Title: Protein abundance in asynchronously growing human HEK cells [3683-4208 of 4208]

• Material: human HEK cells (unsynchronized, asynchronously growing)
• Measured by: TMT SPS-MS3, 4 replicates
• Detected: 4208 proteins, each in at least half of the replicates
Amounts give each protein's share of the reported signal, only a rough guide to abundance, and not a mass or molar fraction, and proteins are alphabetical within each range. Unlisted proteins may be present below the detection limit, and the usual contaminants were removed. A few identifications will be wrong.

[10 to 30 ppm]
• AAMDC
• ABCC4
• ABI1
• ABLIM1
• ACAA1
• ADAT2
• ADO
• AGPAT1
• AGTRAP
• AKAP1
• AKAP9
• ALCAM
• ALG5
• AMFR
• ANAPC2
• ANKFY1
• APPL2
• ARRB2
• ATG3
• ATL1
• ATP5MF-PTCD1
• ATPAF1
• B3GAT3
• BAP1
• BCL10
• BCL2L13
• BCL7B
• BCS1L
• BDH1
• BDH2
• BEGAIN
• BOLA3
• BRAT1
• BRCA1
• BSDC1
• C11orf54
• C5orf22
• C8orf33
• C9orf78
• CAMK2D
• CAMKK2
• CAMSAP2
• CAPN7
• CASP8
• CBX4
• CCDC106
• CCDC117
• CCM2
• CCN1
• CCNL2
• CD55
• CDCA3
• CDCA8
• CDK12
• CDK4
• CDR2L
• CGGBP1
• CHKA
• CHLSN
• CIAO3
• CKS1B
• CLNS1A
• CLSPN
• CLTA
• CNNM3
• CNOT6
• COG3
• COL6A1
• COMMD10
• COMMD3
• COMMD5
• COX6A1
• COX7A2L
• CPS1
• CPSF4
• CSNK1D
• CTC1
• CTSA
• CYP20A1
• CYP24A1
• DCAF16
• DCTN3
• DCTN6
• DDA1
• DENND1A
• DEPDC7
• DERL1
• DERL2
• DHCR7
• DHX32
• DHX38
• DIABLO
• DLGAP5
• DMXL1
• DNAH10
• DNAH17
• DNAJC19
• DNAJC21
• DNAJC5
• DR1
• DSN1
• DVL2
• EARS2
• EBAG9
• ECD
• ECI2
• EIF2B3
• ENPP4
• ENY2
• EPHB4
• ERBIN
• ERGIC3
• ESPL1
• ETFDH
• ETNK1
• EVPL
• F11R
• FAF1
• FAM171A1
• FAM177A1
• FAM200C
• FAM83D
• FAM91A1
• FARP2
• FBRS
• FBXL18
• FBXO30
• FBXO5
• FBXO6
• FGF2
• FIS1
• FMR1
• FOLH1
• FOXK2
• FSD1
• FYTTD1
• GABPA
• GAN
• GCC2
• GEMIN2
• GHDC
• GMPPB
• GNAI3
• GOLM2
• GPAT4
• GPC1
• GPD1
• GPX8
• GSDME
• GSTCD
• H2AC21
• HACL1
• HAUS6
• HDAC6
• HS2ST1
• HSF1
• HTRA2
• IDH3G
• IFITM3
• IFT172
• IGBP1
• ING3
• INIP
• INPP5F
• INPP5K
• INTS4
• INTS6
• IPO8
• IQGAP3
• JMJD1C
• KCTD9
• KHDC4
• KIAA0319L
• KIAA1191
• KIF3B
• KMT2A
• KNSTRN
• L3MBTL2
• LAMB1
• LAMP2
• LANCL1
• LDAH
• LEMD2
• LGALS8
• LIMD1
• LIN54
• LLPH
• LMAN2L
• LRRC1
• LRRC8A
• LSM3
• LSM8
• LSR
• LUZP1
• MAGED1
• MAN1B1
• MANBA
• MAP1LC3B
• MAP2K7
• MAP3K7
• MAP4K4
• MAPK14
• MAPKAP1
• MAST4
• MAU2
• MBD2
• MBLAC2
• MBOAT7
• MDP1
• MED24
• METTL7B
• MFF
• MIA2
• MICALL1
• MICU1
• MKLN1
• MMGT1
• MRI1
• MRPL2
• MRPL41
• MRPL50
• MRPS18B
• MTHFSD
• MUC16
• MVB12A
• MYADM
• MYO1E
• NAA20
• NAGK
• NARF
• NAXD
• NCKIPSD
• NDUFA3
• NDUFA7
• NDUFAF3
• NDUFB5
• NDUFB8
• NDUFS6
• NECAP2
• NEIL2
• NEK11
• NFRKB
• NFYC
• NHERF2
• NOCT
• NOL12
• NOL8
• NOP10
• NPRL2
• NR2C2AP
• NUB1
• NUDCD2
• NUDT16L1
• NUMB
• OS9
• OTULIN
• OXNAD1
• PALM2AKAP2
• PAN2
• PAPSS2
• PATL1
• PDCD2
• PDCD2L
• PDLIM3
• PDXP
• PEDS1
• PEX3
• PFKFB2
• PGGT1B
• PGRMC1
• PHF23
• PHF3
• PIAS1
• PIBF1
• PIGS
• PIK3CB
• PIK3R1
• PINX1
• PITHD1
• PLEKHA7
• PNKP
• POC5
• POLE2
• POLG2
• POLL
• POLR1D
• POLR3A
• POP7
• PPIG
• PPOX
• PPP2R5C
• PPP3CB
• PPT2
• PREB
• PRKCE
• PTBP3
• PTCD2
• PURA
• QTRT2
• RAD18
• RAD23A
• RAD51C
• RALBP1
• RARS2
• RBM47
• RBM4B
• RBMS1
• RING1
• RMND5A
• RNF114
• RPF2
• RPL22L1
• RPS6KA3
• RRAGA
• RSL24D1
• RTKN
• RUNDC1
• SAMD1
• SAP130
• SCAF4
• SCAF8
• SCAMP2
• SDCBP
• SGPL1
• SH3BP1
• SH3GLB2
• SHOC2
• SKA3
• SLC25A15
• SLC35B2
• SLC5A6
• SLMAP
• SLU7
• SMAP1
• SMARCAD1
• SMARCD1
• SMG1
• SMG5
• SMG9
• SMTN
• SMURF2
• SNAPC4
• SNF8
• SNX27
• SPC24
• SPC25
• SPEN
• STIM2
• STK10
• STON2
• STRN
• STRN4
• SUMF2
• SUPV3L1
• SWAP70
• SYNJ2BP-COX16
• TADA3
• TAF10
• TAF8
• TAF9
• TEX264
• TGS1
• THAP11
• THBS1
• TIMM23
• TMCO1
• TMED2
• TMEM209
• TMTC3
• TNKS
• TOM1L1
• TRIM50
• TSC2
• TSPAN5
• TSSC4
• TST
• TTC5
• TXN2
• TYW1
• TYW3
• UBE2D3
• UBN1
• UBQLN4
• UBR2
• UNC119
• UNC119B
• UQCC1
• UQCRH
• UROD
• USP32
• USP33
• USP34
• USP6NL
• VIPAS39
• VPS11
• VPS13A
• VPS36
• VPS4A
• WDR47
• WDR89
• WIZ
• WNT16
• WRAP53
• XPO6
• XRCC3
• YEATS4
• YJU2
• YTHDC1
• ZBTB10
• ZC3H13
• ZC3H7B
• ZFYVE21
• ZMYND8
• ZNF292
• ZNF330
• ZNF644
• ZNFX1
• ZNHIT3
• ZYG11B

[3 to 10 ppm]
• AARS2
• ABHD14A-ACY1
• ACBD5
• ALG11
• AMN1
• ANKRD54
• APPL1
• ARFGAP2
• ARHGEF5
• ARRB1
• ASF1A
• ATAD2
• AXIN1
• BCAR1
• CCDC50
• CCNYL1
• CDK7
• CENPU
• CERS2
• CNKSR1
• CNNM2
• COMMD9
• CRACR2A
• CSRP2
• CSTF1
• CTSZ
• DAD1
• DFFB
• DGUOK
• DICER1
• DKK1
• DUSP16
• EXPH5
• FRG1
• FZD6
• GOLGA3
• GPN1
• GRB10
• HOOK3
• ICAM1
• ITPK1
• KDM4C
• KIDINS220
• LMO7
• LNX2
• LPCAT4
• LRCH4
• LRWD1
• LYRM7
• MAP3K20
• MED23
• MED8
• MGST1
• MMADHC
• MON2
• MRM3
• MRNIP
• MTCL2
• NAPRT
• NCOA5
• NEDD1
• NEDD4
• OXSM
• PEX5
• PHF5A
• PHOX2B
• PIAS2
• PODXL
• PPP6R1
• PRRC2A
• PTGR3
• PURB
• PUS7L
• PYGO2
• RALGAPA1
• RALGAPB
• RFX1
• RILPL1
• RNF126
• RPLP1
• RPP30
• SEC11C
• SETD2
• SGF29
• SLC7A1
• SMAP2
• SUPT20H
• TAF1
• TAF1C
• TENT4B
• TLK2
• TOR1AIP2
• TOR4A
• TSPO
• UBE2A
• UCHL3
• UNG
• USP25
• VMP1
• WASF2
• WFS1
• ZBTB40
• ZC3H18
• ZFYVE19
• ZNF574
• ZNF740
• ZNF830